Sus scrofa SLC25A36 (Solute carrier family 25 member 36)

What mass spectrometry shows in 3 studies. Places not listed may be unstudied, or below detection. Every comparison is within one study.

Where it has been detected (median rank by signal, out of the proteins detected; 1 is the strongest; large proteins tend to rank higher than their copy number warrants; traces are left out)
oocytes [rank 1200 of 1700 (1 study)]
kidney [rank 2200 of 3300 (1 study)]
anterior pituitary cells [rank 3300 of 6400 (1 study)]